Snx5 Sorting nexin-5 in Rattus norvegicus [B1H267]

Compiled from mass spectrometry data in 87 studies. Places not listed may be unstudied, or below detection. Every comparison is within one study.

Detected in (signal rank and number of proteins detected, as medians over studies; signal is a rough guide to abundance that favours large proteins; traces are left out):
  INS-1 832/13 cells | #400 of 3200 (1 study)
  INS-1 cells | #540 of 5000 (1 study)
  lateral septum | #540 of 3800 (1 study)
  medial prefrontal cortex | #650 of 4500 (1 study)
  INS-1E cells | #820 of 6300 (2 studies, 390 to 1300)
  kidney tubules | #890 of 5900 (1 study)
  neurointermediate lobe of pituitary | #1100 of 7400 (2 studies, 980 to 1200)
  oligodendrocyte precursor cells | #750 of 3400 (1 study)
  trigeminal ganglion | #950 of 4800 (1 study)
  heart primordium | #1200 of 7200 (1 study)
  kidney | #900 of 4000 (6 studies, 530 to 1000)
  spleen | #750 of 2600 (1 study)
  spinal cord | #1100 of 5500 (4 studies, 440 to 2000)
  primitive heart tube | #1300 of 7100 (1 study)
  NR8383 cells | #920 of 3700 (2 studies, 670 to 1200)
  right atrium | #1200 of 5700 (1 study)
  left atrium | #1200 of 5600 (1 study)
  lung | #1100 of 5100 (3 studies)
  NR8383 macrophages | #620 of 1300 (1 study)
  glomerulus | #1400 of 6200 (1 study)
  right ventricle | #1300 of 5300 (1 study)
  submandibular gland | #1200 of 4700 (1 study)
  liver | #1000 of 3300 (13 studies, middle half 910 to 1300)
  left ventricle | #1300 of 5400 (1 study)
  frontal cortex | #1400 of 5800 (2 studies, 1200 to 1600)
  cerebellum molecular layer | #1300 of 5100 (1 study)
  cardiomyocytes | #1300 of 4200 (2 studies, 1100 to 1500)
  RCS cells | #1100 of 3400 (1 study)
  thymus | #1200 of 3800 (1 study)
  cerebellar white matter | #1400 of 4900 (1 study)
  skeletal muscle | #1200 of 3400 (1 study)
  heart ventricle | #970 of 2100 (1 study)
  hippocampus | #1400 of 4600 (8 studies, middle half 1100 to 1600)
  Sertoli cells | #1500 of 4400 (1 study)
  astrocytes | #1300 of 3700 (1 study)
  neocortex | #1300 of 3300 (1 study)
  cardiomyocyte-neuron co-culture | #1100 of 2500 (1 study)
  medial amygdala | #1500 of 4500 (1 study)
  heart | #1500 of 4300 (8 studies, middle half 1000 to 1900)
  cardiac fibroblasts | #1200 of 2800 (1 study)
  bone marrow mesenchymal stromal cells | #2100 of 7300 (1 study)
  PC12 cells | #1500 of 3600 (3 studies, 820 to 2300)
  R28 cells | #1800 of 4200 (1 study)
  heart left ventricle | #1700 of 3300 (4 studies, 1400 to 2000)
  nucleus accumbens | #2200 of 5900 (2 studies, 1500 to 2900)
  brain | #1700 of 3200 (9 studies, middle half 1600 to 1700)
  prostate | #1900 of 3900 (1 study)
  testis | #1700 of 3000 (4 studies, 1500 to 2000)
  cultured neuronal cells | #2500 of 6300 (1 study)
  atrial cardiomyocytes | #2300 of 4400 (1 study)
  spermatids | #2300 of 4200 (1 study)
  cortical neurons | #2500 of 4700 (1 study)
  cerebral cortex | #2300 of 3900 (1 study)
  spermatocytes | #2500 of 4300 (1 study)

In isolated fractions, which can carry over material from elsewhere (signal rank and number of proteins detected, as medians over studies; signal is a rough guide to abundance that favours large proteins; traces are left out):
  brain, synaptic vesicles | #330 of 3200 (1 study)
  INS-1E cells, cytoplasm | #600 of 6800 (1 study)
  hippocampus, synaptoneurosomes | #920 of 3800 (1 study)
  frontal cortex, synaptosomes | #1300 of 6700 (1 study)

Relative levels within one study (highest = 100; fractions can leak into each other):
  kidney 100, spleen 100, liver 73, lung 60, down to skeletal muscle 24
  kidney 100, lung 67, skeletal muscle 56, testis 32
  fractions of INS-1E cells: cytoplasm 100, whole 34, nucleus 3, membranes 3

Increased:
  right brain hemisphere of postnatal day 7 Wistar rat pups; hypoxia-ischemia with placebo vs sham surgery: 1.5x (n=12)
  membrane-enriched fraction of rat L6 myoblast cell line differentiated into myotubes; 3 days of differentiation vs undifferentiated myoblasts: 1.4x (n=3)
  membrane-enriched fraction of rat L6 myoblast cell line differentiated into myotubes; 7-day myotubes vs undifferentiated myoblasts: 1.5x (n=3)

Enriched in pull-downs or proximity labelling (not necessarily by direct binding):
  anti-AKAP2 immunoprecipitations from primary rat cardiac fibroblasts; AKAP2 immunoprecipitation vs control IgG: quantified only in AKAP2 IP (n=3)

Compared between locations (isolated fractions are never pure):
  Rattus norvegicus brain; synaptic vesicle fraction vs synaptosome fraction: 4x higher (n=3)
  Rattus norvegicus INS-1E cells; cytoplasm vs total lysate: 2.3x higher (n=3)
  Rattus norvegicus INS-1E cells; membrane fraction vs total lysate: 16x lower (n=3)
  Rattus norvegicus INS-1E cells; nucleus vs total lysate: 13x lower (n=3)
  Rattus norvegicus; tubules vs glomeruli, after ex vivo perifusion: 2.1x higher (n=3)
  Rattus norvegicus; lung vs kidney: 1.6x lower (n=4)
  Rattus norvegicus; leg muscle vs kidney: 1.6x lower (n=4)
  Rattus norvegicus; testis vs liver, both fresh frozen: 1.9x lower (n=4)
  Rattus norvegicus; testis vs kidney: 3x lower (n=4)